Title: Abl interactor 1 isoform X4 (Abi1) in Mesocricetus auratus

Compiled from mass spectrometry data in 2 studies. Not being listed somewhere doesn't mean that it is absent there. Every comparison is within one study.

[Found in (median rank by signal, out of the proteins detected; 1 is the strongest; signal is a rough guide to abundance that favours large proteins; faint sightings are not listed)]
inferior colliculus: rank 1200 of 5000 (1 study)
BHK-21 cells: rank 2900 of 7000 (1 study)

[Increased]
4 °C cold exposure vs 37 °C — hamster BHK-21 fibroblast cells — 1.3-fold (n=4)